== Vitis vinifera beta-glucosidase (VIT_06s0009g00810) ==

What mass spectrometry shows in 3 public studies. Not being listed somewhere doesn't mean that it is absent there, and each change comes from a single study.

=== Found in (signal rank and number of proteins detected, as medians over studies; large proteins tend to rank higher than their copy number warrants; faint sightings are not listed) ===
• leaf petiole  #580 of 3900 (1 study)
• leaf petiole (Vitis vinifera with Grapevine red blotch virus)  #840 of 4000 (1 study)
• berry skin  #560 of 1000 (1 study)

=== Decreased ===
• post-veraison vs pre-veraison — berry mesocarp of Niagara Rosada grapevine — 2.8-fold (n=3)
• post-veraison vs veraison — berry mesocarp of Niagara Rosada grapevine — 2-fold (n=3)